== pheS Phenylalanine--tRNA ligase alpha subunit in Akkermansia muciniphila [B2UP39] ==

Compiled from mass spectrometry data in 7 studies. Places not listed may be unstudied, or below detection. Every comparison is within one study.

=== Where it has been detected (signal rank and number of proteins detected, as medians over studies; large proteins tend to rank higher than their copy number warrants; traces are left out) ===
  cultured cells [no. 430 of 1300 (5 studies, 250 to 890)]
  feces (Mus musculus with Bacteroides caecimuris with Akkermansia muciniphila) [no. 2400 of 3900 (1 study)]

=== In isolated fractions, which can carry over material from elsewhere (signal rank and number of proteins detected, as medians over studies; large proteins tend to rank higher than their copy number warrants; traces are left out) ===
  cultured cells, extracellular vesicles [no. 140 of 1200 (1 study)]
  cultured cells, EV-free supernatant [no. 310 of 1000 (1 study)]

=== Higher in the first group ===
  feces of gnotobiotic mice colonized with Bacteroides caecimuris; added Akkermansia muciniphila vs Bacteroides caecimuris alone, in control mice: quantified only in wild type, +Akkermansia (n=6)
  feces of gnotobiotic mice colonized with Bacteroides caecimuris; added Akkermansia muciniphila vs Bacteroides caecimuris alone, in Hsp60-deleted mice: quantified only in Hsp60 deletion, +Akkermansia (n=6)

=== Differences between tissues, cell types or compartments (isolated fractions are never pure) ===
  secreted fractions of Akkermansia muciniphila culture medium; extracellular vesicles vs EV-free supernatant: 1.9× higher (n=3)